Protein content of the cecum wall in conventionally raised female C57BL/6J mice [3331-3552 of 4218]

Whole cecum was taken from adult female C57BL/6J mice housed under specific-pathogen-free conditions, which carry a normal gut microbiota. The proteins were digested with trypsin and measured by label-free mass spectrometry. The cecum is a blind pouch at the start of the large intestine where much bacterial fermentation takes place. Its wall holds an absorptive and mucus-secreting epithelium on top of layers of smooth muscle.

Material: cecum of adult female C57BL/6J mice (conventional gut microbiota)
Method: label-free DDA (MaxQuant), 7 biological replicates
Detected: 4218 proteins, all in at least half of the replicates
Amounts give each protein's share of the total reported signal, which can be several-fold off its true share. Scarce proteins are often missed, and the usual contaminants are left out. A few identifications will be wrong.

Tmem256 (Transmembrane protein 256) [Q5F285]: 4.5 ppm; Vcpip1 (Deubiquitinating protein VCPIP1) [Q8CDG3]: 4.5 ppm; Prkci (Protein kinase C iota type) [Q62074]: 4.5 ppm; Ppp1r21 (Protein phosphatase 1 regulatory subunit 21) [Q3TDD9]: 4.5 ppm; Rimoc1 (RAB7A-interacting MON1-CCZ1 complex subunit 1) [Q8BR90]: 4.5 ppm; Adpgk (ADP-dependent glucokinase) [Q8VDL4]: 4.5 ppm; Lars2 (Probable leucine--tRNA ligase, mitochondrial) [Q8VDC0]: 4.5 ppm; Serpina1e (Alpha-1-antitrypsin 1-5) [Q00898]: 4.5 ppm; Seh1l (Nucleoporin SEH1) [Q8R2U0]: 4.5 ppm; Gsk3a (Glycogen synthase kinase-3 alpha) [Q2NL51]: 4.5 ppm; Pik3r1 (Phosphatidylinositol 3-kinase regulatory subunit alpha) [P26450]: 4.5 ppm; Smc2 (Structural maintenance of chromosomes protein 2) [Q8CG48]: 4.5 ppm; Carm1 (Histone-arginine methyltransferase CARM1) [Q9WVG6]: 4.4 ppm; Gucy1a1 (Guanylate cyclase soluble subunit alpha-1) [Q9ERL9]: 4.4 ppm; Retreg3 (Reticulophagy regulator 3) [Q9CQV4]: 4.4 ppm; Dnmt1 (DNA (cytosine-5)-methyltransferase 1) [P13864]: 4.4 ppm; Itih3 (Inter-alpha-trypsin inhibitor heavy chain H3) [Q61704]: 4.4 ppm; Abcb8 (Mitochondrial potassium channel ATP-binding subunit) [Q9CXJ4]: 4.4 ppm.
Adra2a (Alpha-2A adrenergic receptor) [Q01338]: 4.4 ppm; Ublcp1 (Ubiquitin-like domain-containing CTD phosphatase 1) [Q8BGR9]: 4.4 ppm; Ppih (Peptidyl-prolyl cis-trans isomerase H) [Q9D868]: 4.4 ppm; Ptp4a1 (Protein tyrosine phosphatase type IVA 1) [Q63739]: 4.4 ppm; Xrn1 (5'-3' exoribonuclease 1) [P97789]: 4.4 ppm; Mms19 (MMS19 nucleotide excision repair protein homolog) [Q9D071]: 4.4 ppm; Setd7 (Histone-lysine N-methyltransferase SETD7) [Q8VHL1]: 4.4 ppm; Prkcb (Protein kinase C beta type) [P68404]: 4.4 ppm; Far1 (Fatty acyl-CoA reductase 1) [Q922J9]: 4.4 ppm; Nxn (Nucleoredoxin) [P97346]: 4.4 ppm; Tbl1xr1 (F-box-like/WD repeat-containing protein TBL1XR1) [Q8BHJ5]: 4.4 ppm; Acox3 (Peroxisomal acyl-coenzyme A oxidase 3) [Q9EPL9]: 4.4 ppm; Smpd3 (Sphingomyelin phosphodiesterase 3) [Q9JJY3]: 4.4 ppm; Oxr1 (Oxidation resistance protein 1) [Q4KMM3]: 4.3 ppm; Polr2i (DNA-directed RNA polymerase II subunit RPB9) [P60898]: 4.3 ppm; Fndc3a (Fibronectin type-III domain-containing protein 3A) [Q8BX90]: 4.3 ppm; Scrib (Protein scribble homolog) [Q80U72]: 4.3 ppm; Prnp (Major prion protein) [P04925]: 4.3 ppm.
Mink1 (Misshapen-like kinase 1) [Q9JM52]: 4.3 ppm; Xrcc5 (X-ray repair cross-complementing protein 5) [P27641]: 4.3 ppm; Srp19 (Signal recognition particle 19 kDa protein) [Q9D7A6]: 4.3 ppm; Commd5 (COMM domain-containing protein 5) [Q8R395]: 4.3 ppm; Srxn1 (Sulfiredoxin-1) [Q9D975]: 4.3 ppm; Fhl3 (Four and a half LIM domains protein 3) [Q9R059]: 4.3 ppm; Zc3h14 (Zinc finger CCCH domain-containing protein 14) [Q8BJ05]: 4.3 ppm; Synrg (Synergin gamma) [Q5SV85]: 4.3 ppm; Fcgr2 (Low affinity immunoglobulin gamma Fc region receptor II) [P08101]: 4.3 ppm; Mrps10 (Small ribosomal subunit protein uS10m) [Q80ZK0]: 4.3 ppm; Slc44a2 (Choline transporter-like protein 2) [Q8BY89]: 4.3 ppm; Ly6c1/Ly6c2 (Lymphocyte antigen 6C1) [P0CW02]: 4.2 ppm; Ecsit (Evolutionarily conserved signaling intermediate in Toll pathway, mitochondrial) [Q9QZH6]: 4.2 ppm; Tars2 (Threonine--tRNA ligase, mitochondrial) [Q3UQ84]: 4.2 ppm; Golph3 (Golgi phosphoprotein 3) [Q9CRA5]: 4.2 ppm; Il18 (Interleukin-18) [P70380]: 4.2 ppm; Stau1 (Double-stranded RNA-binding protein Staufen homolog 1) [Q9Z108]: 4.2 ppm; Rab3gap1 (Rab3 GTPase-activating protein catalytic subunit) [Q80UJ7]: 4.2 ppm.
Hgfac (Hepatocyte growth factor activator serine protease) [Q9R098]: 4.2 ppm; Snx27 (Sorting nexin-27) [Q3UHD6]: 4.2 ppm; Chmp6 (Charged multivesicular body protein 6) [P0C0A3]: 4.2 ppm; Ppp1r14d (Protein phosphatase 1 regulatory subunit 14D) [Q7TT52]: 4.2 ppm; Bles03 (UPF0696 protein C11orf68 homolog) [Q8VD62]: 4.2 ppm; Dapk3 (Death-associated protein kinase 3) [O54784]: 4.2 ppm; Eif2b1 (Translation initiation factor eIF2B subunit alpha) [Q99LC8]: 4.2 ppm; Lage3 (EKC/KEOPS complex subunit Lage3) [Q9CR70]: 4.2 ppm; Wdr13 (WD repeat-containing protein 13) [Q91V09]: 4.2 ppm; Gosr2 (Golgi SNAP receptor complex member 2) [O35166]: 4.2 ppm; Asah2 (Neutral ceramidase) [Q9JHE3]: 4.2 ppm; Ccdc51 (Mitochondrial potassium channel) [Q3URS9]: 4.2 ppm; Rasip1 (Ras-interacting protein 1) [Q3U0S6]: 4.2 ppm; Snca (Alpha-synuclein) [O55042]: 4.1 ppm; Adissp (Adipose-secreted signaling protein) [Q9D1K7]: 4.1 ppm; Sh3bgr (SH3 domain-binding glutamic acid-rich protein) [Q9WUZ7]: 4.1 ppm; Slc1a4 (Neutral amino acid transporter A) [O35874]: 4.1 ppm; Klf5 (Krueppel-like factor 5) [Q9Z0Z7]: 4.1 ppm.
Rabep2 (Rab GTPase-binding effector protein 2) [Q91WG2]: 4.1 ppm; Lamtor5 (Ragulator complex protein LAMTOR5) [Q9D1L9]: 4.1 ppm; Selenot (Thioredoxin reductase-like selenoprotein T) [P62342]: 4.1 ppm; Mon2 (Protein MON2 homolog) [Q80TL7]: 4.1 ppm; Pak4 (Serine/threonine-protein kinase PAK 4) [Q8BTW9]: 4.1 ppm; Atp8b1 (Phospholipid-transporting ATPase IC) [Q148W0]: 4.1 ppm; Smchd1 (Structural maintenance of chromosomes flexible hinge domain-containing protein 1) [Q6P5D8]: 4.1 ppm; Stx17 (Syntaxin-17) [Q9D0I4]: 4.1 ppm; Myd88 (Myeloid differentiation primary response protein MyD88) [P22366]: 4.1 ppm; Scamp3 (Secretory carrier-associated membrane protein 3) [O35609]: 4.1 ppm; Mrpl30 (Large ribosomal subunit protein uL30m) [Q9D7N6]: 4.1 ppm; Ahctf1 (Protein ELYS) [Q8CJF7]: 4.1 ppm; Exoc7 (Exocyst complex component 7) [O35250]: 4.1 ppm; Mcmbp (Mini-chromosome maintenance complex-binding protein) [Q8R3C0]: 4.1 ppm; Smarcb1 (SWI/SNF-related matrix-associated actin-dependent regulator of chromatin subfamily B member 1) [Q9Z0H3]: 4 ppm; Ccdc12 (Coiled-coil domain-containing protein 12) [Q8R344]: 4 ppm; Cmc1 (COX assembly mitochondrial protein homolog) [Q9CPZ8]: 4 ppm; Coq5 (2-methoxy-6-polyprenyl-1,4-benzoquinol methylase, mitochondrial) [Q9CXI0]: 4 ppm.
Ptpmt1 (Phosphatidylglycerophosphatase and protein-tyrosine phosphatase 1) [Q66GT5]: 4 ppm; Aldh1a2 (Retinal dehydrogenase 2) [Q62148]: 4 ppm; Ythdf1 (YTH domain-containing family protein 1) [P59326]: 4 ppm; Acp5 (Tartrate-resistant acid phosphatase type 5) [Q05117]: 4 ppm; Dis3l2 (DIS3-like exonuclease 2) [Q8CI75]: 4 ppm; Gmfg (Glia maturation factor gamma) [Q9ERL7]: 4 ppm; Mcpt4 (Mast cell protease 4) [P21812]: 4 ppm; P4ha1 (Prolyl 4-hydroxylase subunit alpha-1) [Q60715]: 4 ppm; Dnajc10 (DnaJ homolog subfamily C member 10) [Q9DC23]: 4 ppm; Brd4 (Bromodomain-containing protein 4) [Q9ESU6]: 4 ppm; Slc30a1 (Proton-coupled zinc antiporter SLC30A1) [Q60738]: 4 ppm; Msh6 (DNA mismatch repair protein Msh6) [P54276]: 4 ppm; Ppp4c (Serine/threonine-protein phosphatase 4 catalytic subunit) [P97470]: 4 ppm; Arl2 (ADP-ribosylation factor-like protein 2) [Q9D0J4]: 4 ppm; Galnt1 (Polypeptide N-acetylgalactosaminyltransferase 1) [O08912]: 4 ppm; Impa2 (Inositol monophosphatase 2) [Q91UZ5]: 4 ppm; Ppox (Protoporphyrinogen oxidase) [P51175]: 4 ppm; Timm23 (Mitochondrial import inner membrane translocase subunit Tim23) [Q9WTQ8]: 3.9 ppm.
Creg1 (Protein CREG1) [O88668]: 3.9 ppm; Tbc1d5 (TBC1 domain family member 5) [Q80XQ2]: 3.9 ppm; Rbms1/Rbms3 (RNA-binding motif, single-stranded-interacting protein 1) [Q91W59]: 3.9 ppm; Sdc4 (Syndecan-4) [O35988]: 3.9 ppm; Ca13 (Carbonic anhydrase 13) [Q9D6N1]: 3.9 ppm; Otud6b (Deubiquitinase OTUD6B) [Q8K2H2]: 3.9 ppm; Dlgap4 (Disks large-associated protein 4) [B1AZP2]: 3.9 ppm; Cnrip1 (CB1 cannabinoid receptor-interacting protein 1) [Q5M8N0]: 3.9 ppm; Pbxip1 (Pre-B-cell leukemia transcription factor-interacting protein 1) [Q3TVI8]: 3.9 ppm; Akt1 (RAC-alpha serine/threonine-protein kinase) [P31750]: 3.9 ppm; Naip2 (Baculoviral IAP repeat-containing protein 1b) [Q9QUK4]: 3.9 ppm; Dym (Dymeclin) [Q8CHY3]: 3.9 ppm; Shpk (Sedoheptulokinase) [Q9D5J6]: 3.8 ppm; Gnb4 (Guanine nucleotide-binding protein subunit beta-4) [P29387]: 3.8 ppm; Eny2 (Transcription and mRNA export factor ENY2) [Q9JIX0]: 3.8 ppm; Myzap (Myocardial zonula adherens protein) [Q3UIJ9]: 3.8 ppm; Washc2 (WASH complex subunit 2) [Q6PGL7]: 3.8 ppm; Ubfd1 (Ubiquitin domain-containing protein UBFD1) [Q78JW9]: 3.8 ppm.
Stx5 (Syntaxin-5) [Q8K1E0]: 3.8 ppm; Xpo5 (Exportin-5) [Q924C1]: 3.8 ppm; Itga9 (Integrin alpha-9) [B8JK39]: 3.8 ppm; Grb7 (Growth factor receptor-bound protein 7) [Q03160]: 3.8 ppm; Ddx18 (ATP-dependent RNA helicase DDX18) [Q8K363]: 3.8 ppm; Golga1 (Golgin subfamily A member 1) [Q9CW79]: 3.8 ppm; Pold2 (DNA polymerase delta subunit 2) [O35654]: 3.8 ppm; Fam210a (Protein FAM210A) [Q8BGY7]: 3.8 ppm; Ciao2b (Cytosolic iron-sulfur assembly component 2B) [Q9D187]: 3.7 ppm; Scyl2 (SCY1-like protein 2) [Q8CFE4]: 3.7 ppm; Pkp1 (Plakophilin-1) [P97350]: 3.7 ppm; Ppp1r8 (Nuclear inhibitor of protein phosphatase 1) [Q8R3G1]: 3.7 ppm; Irf2bpl (Probable E3 ubiquitin-protein ligase IRF2BPL) [Q8K3X4]: 3.7 ppm; Kyat3 (Kynurenine--oxoglutarate transaminase 3) [Q71RI9]: 3.7 ppm; Osbpl9 (Oxysterol-binding protein-related protein 9) [A2A8Z1]: 3.7 ppm; Gk (Glycerol kinase) [Q64516]: 3.7 ppm; Inpp4a (Inositol polyphosphate-4-phosphatase type I A) [Q9EPW0]: 3.7 ppm; Cpsf7 (Cleavage and polyadenylation specificity factor subunit 7) [Q8BTV2]: 3.7 ppm.
Ak4 (Adenylate kinase 4, mitochondrial) [Q9WUR9]: 3.7 ppm; Mrps14 (Small ribosomal subunit protein uS14m) [Q9CR88]: 3.7 ppm; Ocln (Occludin) [Q61146]: 3.7 ppm; Arfgef2 (Brefeldin A-inhibited guanine nucleotide-exchange protein 2) [A2A5R2]: 3.7 ppm; Nubp1 (Cytosolic Fe-S cluster assembly factor NUBP1) [Q9R060]: 3.7 ppm; Egfr (Epidermal growth factor receptor) [Q01279]: 3.7 ppm; Cog8 (Conserved oligomeric Golgi complex subunit 8) [Q9JJA2]: 3.6 ppm; Slc39a4 (Zinc transporter ZIP4) [Q78IQ7]: 3.6 ppm; Lztfl1 (Leucine zipper transcription factor-like protein 1) [Q9JHQ5]: 3.6 ppm; Polr2k (DNA-directed RNA polymerases I, II, and III subunit RPABC4) [Q63871]: 3.6 ppm; Marchf5 (E3 ubiquitin-protein ligase MARCHF5) [Q3KNM2]: 3.6 ppm; Slc27a2 (Long-chain fatty acid transport protein 2) [O35488]: 3.6 ppm; Procr (Endothelial protein C receptor) [Q64695]: 3.6 ppm; Rell1 (RELT-like protein 1) [Q8K2J7]: 3.6 ppm; Map2k6 (Dual specificity mitogen-activated protein kinase kinase 6) [P70236]: 3.6 ppm; Dtymk (Thymidylate kinase) [P97930]: 3.6 ppm; Pex3 (Peroxisomal biogenesis factor 3) [Q9QXY9]: 3.6 ppm; Tspan31 (Tetraspanin-31) [Q9CQ88]: 3.6 ppm.
Sec11c (Signal peptidase complex catalytic subunit SEC11C) [Q9D8V7]: 3.6 ppm; Rdh14 (Retinol dehydrogenase 14) [Q9ERI6]: 3.6 ppm; Clcc1 (Chloride channel CLIC-like protein 1) [Q99LI2]: 3.6 ppm; Ptprc (Receptor-type tyrosine-protein phosphatase C) [P06800]: 3.6 ppm; Rab8b (Ras-related protein Rab-8B) [P61028]: 3.6 ppm; Hrg (Histidine-rich glycoprotein) [Q9ESB3]: 3.6 ppm; Mlst8 (Target of rapamycin complex subunit LST8) [Q9DCJ1]: 3.6 ppm; Znf512 (Zinc finger protein 512) [Q69Z99]: 3.6 ppm; Fabp3 (Fatty acid-binding protein, heart) [P11404]: 3.6 ppm; Naa30 (N-alpha-acetyltransferase 30) [Q8CES0]: 3.6 ppm; Nup62 (Nuclear pore glycoprotein p62) [Q63850]: 3.6 ppm; Tmem14c (Transmembrane protein 14C) [Q9CQN6]: 3.6 ppm; Cstf3 (Cleavage stimulation factor subunit 3) [Q99LI7]: 3.6 ppm; Dnajc5 (DnaJ homolog subfamily C member 5) [P60904]: 3.5 ppm; Ngef (Ephexin-1) [Q8CHT1]: 3.5 ppm; Htatsf1 (17S U2 SnRNP complex component HTATSF1) [Q8BGC0]: 3.5 ppm; Rcn1 (Reticulocalbin-1) [Q05186]: 3.5 ppm; Mcrip1 (Mapk-regulated corepressor-interacting protein 1) [Q3UGS4]: 3.5 ppm.
Dnajc9 (DnaJ homolog subfamily C member 9) [Q91WN1]: 3.5 ppm; Hspa12b (Heat shock 70 kDa protein 12B) [Q9CZJ2]: 3.5 ppm; Eif2b5 (Translation initiation factor eIF2B subunit epsilon) [Q8CHW4]: 3.5 ppm; Tmem165 (Putative divalent cation/proton antiporter TMEM165) [P52875]: 3.5 ppm; Zpr1 (Zinc finger protein ZPR1) [Q62384]: 3.5 ppm; Sntb1 (Beta-1-syntrophin) [Q99L88]: 3.5 ppm; Tmed3 (Transmembrane emp24 domain-containing protein 3) [Q78IS1]: 3.5 ppm; Nadk2 (NAD kinase 2, mitochondrial) [Q8C5H8]: 3.5 ppm; Tacc1 (Transforming acidic coiled-coil-containing protein 1) [Q6Y685]: 3.5 ppm; Ado (2-aminoethanethiol dioxygenase) [Q6PDY2]: 3.5 ppm; A1cf (APOBEC1 complementation factor) [Q5YD48]: 3.5 ppm; Rbm42 (RNA-binding protein 42) [Q91V81]: 3.5 ppm; Rbm27 (RNA-binding protein 27) [Q5SFM8]: 3.5 ppm; Tmem120a (Transmembrane protein 120A) [Q8C1E7]: 3.5 ppm; Ccdc6 (Coiled-coil domain-containing protein 6) [D3YZP9]: 3.5 ppm; Spag7 (Sperm-associated antigen 7) [Q7TNE3]: 3.5 ppm; Sntg2 (Gamma-2-syntrophin) [Q925E0]: 3.5 ppm; Acap2 (Arf-GAP with coiled-coil, ANK repeat and PH domain-containing protein 2) [Q6ZQK5]: 3.5 ppm.
Mrps16 (Small ribosomal subunit protein bS16m) [Q9CPX7]: 3.5 ppm; Wbp11 (WW domain-binding protein 11) [Q923D5]: 3.5 ppm; Foxk1 (Forkhead box protein K1) [P42128]: 3.4 ppm; Sin3a (Paired amphipathic helix protein Sin3a) [Q60520]: 3.4 ppm; Scyl1 (N-terminal kinase-like protein) [Q9EQC5]: 3.4 ppm; Snf8 (Vacuolar-sorting protein SNF8) [Q9CZ28]: 3.4 ppm; Clns1a (Methylosome subunit pICln) [Q61189]: 3.4 ppm; Sh2b1 (SH2B adapter protein 1) [Q91ZM2]: 3.4 ppm; Rpap3 (RNA polymerase II-associated protein 3) [Q9D706]: 3.4 ppm; Pex16 (Peroxisomal membrane protein PEX16) [Q91XC9]: 3.4 ppm; Otud4 (OTU domain-containing protein 4) [B2RRE7]: 3.4 ppm; Adprs (ADP-ribosylhydrolase ARH3) [Q8CG72]: 3.4 ppm; Ube2o ((E3-independent) E2 ubiquitin-conjugating enzyme UBE2O) [Q6ZPJ3]: 3.4 ppm; Mcrip2 (MAPK regulated corepressor interacting protein 2) [Q9CQB2]: 3.4 ppm; Ptk2 (Focal adhesion kinase 1) [P34152]: 3.4 ppm; Nup160 (Nuclear pore complex protein Nup160) [Q9Z0W3]: 3.4 ppm; Ubxn7 (UBX domain-containing protein 7) [Q6P5G6]: 3.4 ppm; Nck1 (SH2/SH3 adapter protein Nck1) [Q99M51]: 3.4 ppm.
Surf6 (Surfeit locus protein 6) [P70279]: 3.3 ppm; Mxra7 (Matrix-remodeling-associated protein 7) [Q9CZH7]: 3.3 ppm; Pex14 (Peroxisomal membrane protein PEX14) [Q9R0A0]: 3.3 ppm; Shoc2 (Leucine-rich repeat protein SHOC-2) [O88520]: 3.3 ppm; Nufip2 (FMR1-interacting protein NUFIP2) [Q5F2E7]: 3.3 ppm; Thoc2 (THO complex subunit 2) [B1AZI6]: 3.3 ppm.